== Proteome of undifferentiated human induced pluripotent stem cells at day 0 (rows 1–340 of 7832) ==

Human induced pluripotent stem cells were collected at day 0, before they were induced to differentiate into definitive endoderm. These cells serve as the undifferentiated starting point for an endoderm differentiation time course.

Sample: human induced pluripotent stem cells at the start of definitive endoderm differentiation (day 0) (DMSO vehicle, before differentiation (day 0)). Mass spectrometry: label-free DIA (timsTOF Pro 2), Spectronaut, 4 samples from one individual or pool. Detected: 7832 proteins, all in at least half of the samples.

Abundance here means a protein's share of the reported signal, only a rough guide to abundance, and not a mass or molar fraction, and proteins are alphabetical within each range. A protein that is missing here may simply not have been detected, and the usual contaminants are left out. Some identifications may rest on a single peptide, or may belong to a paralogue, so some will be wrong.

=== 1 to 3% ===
• ACTB
• H4C1

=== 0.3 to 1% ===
• CFL1
• EEF1A1
• EIF4A1
• ENO1
• GAPDH
• GSTP1
• H1-5
• H2AC6
• H2BC17
• HLA-A
• HNRNPA2B1
• HNRNPC
• HSP90AA1
• HSP90AB1
• HSPA1A/HSPA1B
• HSPA2
• HSPA5
• HSPA8
• HSPD1
• MIF
• PDIA3
• PFN1
• PRDX1
• RACK1
• RPL4
• RPLP0
• RPS27A
• RPS3
• RPSA
• TKT
• TPI1
• TUBA1A
• TUBB
• TUBB2B
• TUBB4B
• YWHAZ

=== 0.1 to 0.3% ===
• ACTG1
• ALDOA
• ATP5F1A
• ATP5F1B
• BSG
• CCT6A
• CCT8
• CKB
• CPSF7
• DDX17
• DDX21
• DDX39B
• DHFR
• DPYSL3
• DPYSL5
• EEF1G
• EEF2
• EIF5A
• ERP29
• FAM117A
• FASN
• FLNA
• FSCN1
• GDI2
• GOT1
• GTF2I
• H1-4
• H2BC12L
• H3C15
• HMGB3
• HNRNPA1
• HNRNPD
• HNRNPH1
• HNRNPK
• HNRNPL
• HNRNPM
• HNRNPU
• HSP90AB3P
• HSP90B1
• HSPA4
• HSPA9
• HSPE1
• IDH1
• IGF2BP1
• KPNB1
• LDHA
• LIN28A
• MDH1
• MDH2
• MYL12B/MYL12A
• NARS2
• NCL
• NME2
• NONO
• PABPC1
• PAICS
• PARP1
• PCBP1
• PCBP2
• PCNA
• PDIA6
• PEBP1
• PGD
• PGK1
• PHB1
• PHGDH
• PKM
• PPIA
• PPIB
• PRDX6
• RAN
• RBMX
• RCC2
• RPL11
• RPL12
• RPL13
• RPL14
• RPL15
• RPL18
• RPL22
• RPL23
• RPL23A
• RPL30
• RPL7
• RPL7A
• RPS13
• RPS16
• RPS18
• RPS2
• RPS28
• RPS4X
• RPS4Y1
• RPS6
• RPS8
• RPS9
• SERPINH1
• SET
• SFPQ
• SLC25A5
• SNRPD3
• SSRP1
• TALDO1
• TRIM28
• TUBA3E
• TUBA4A
• UBA1
• UGP2
• VCL
• VCP
• XRCC6
• YWHAB

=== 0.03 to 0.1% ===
• ACLY
• ACOT7
• ACTA1
• ACTN1
• ACYP1
• AHCYL1
• ALDH7A1
• ANXA5
• APRT
• ARHGDIA
• ARL8B
• ARPC4
• ATIC
• ATP5MF
• CAD
• CALR
• CAND1
• CANX
• CAPZA1
• CAPZB
• CCT2
• CCT3
• CCT4
• CCT7
• CLDN6
• CLIC1
• CLTC
• CNDP2
• CRABP1
• CSE1L
• CTSD
• DDOST
• DDT
• DDX3X
• DDX5
• DDX6
• DHX15
• DHX9
• DPYSL2
• DYNC1H1
• EEF1B2
• EEF1D
• EIF3A
• EIF4A3
• EIF4G1
• ENO2
• ETF1
• EZR
• FAU
• FBL
• FKBP1A
• FLNB
• FUBP1
• FUS
• G3BP1
• GANAB
• GNB1
• GOT2
• GPI
• H1-1
• H1-3
• H2AC20
• HMGB1
• HNRNPA0
• HNRNPA3
• HNRNPAB
• HNRNPDL
• HNRNPF
• HNRNPH3
• HSPH1
• ILF2
• ILF3
• ISYNA1
• JPT2
• KHSRP
• KPNA2
• KRT18
• KRT19
• KRT8
• L1TD1
• LMNB1
• LRPPRC
• LRRC59
• MARS1
• MATR3
• MCM3
• MCM5
• MCM7
• MTHFD1
• MYH10
• NACA
• NAP1L1
• NAP1L4
• NASP
• NECTIN2
• NPEPPS
• NPM1
• NUMA1
• NUP205
• P4HB
• PDIA4
• PDLIM1
• PGAM1
• PHB2
• PLS3
• PODXL
• PPA1
• PRDX2
• PRDX3
• PRKDC
• PRMT1
• PRPS2
• PSAP
• PSMA1
• PSMB2
• PSMD3
• PSMD6
• PTBP1
• PTBP2
• PUF60
• RAB11B
• RAB7A
• RDX
• RPL10
• RPL10A
• RPL18A
• RPL26L1
• RPL27
• RPL27A
• RPL31
• RPL32
• RPL34
• RPL36
• RPL38
• RPL6
• RPL8
• RPN1
• RPS10
• RPS12
• RPS15A
• RPS17
• RPS20
• RPS23
• RPS24
• RPS27L
• RPS29
• RPS3A
• RPS5
• RPS7
• RTN4
• RUVBL1
• RUVBL2
• SEL1L
• SEPTIN2
• SERBP1
• SF3B3
• SLC25A3
• SLC25A4
• SLC2A1
• SLC2A3
• SLC3A2
• SNRPE
• SNRPN
• SRSF7
• ST13
• STIP1
• STMN1
• SUMO2
• SYNCRIP
• TARS1
• TCP1
• TMPO
• TMSB4X
• TOP2A
• TPM2
• TPM4
• TXN
• TXNDC17
• UBE2D2
• UBE2I
• VAT1
• VDAC1
• VDAC2
• WDHD1
• WDR1
• XRCC5
• YBX1
• YWHAE
• YWHAG
• YWHAQ
• ZNF638

Histones, actin, translation elongation factor 1-alpha, tubulins and chaperones dominate the most abundant proteins. HLA class I heavy chain and macrophage migration inhibitory factor also rank highly. The four replicates are repeat cultures derived from a single individual.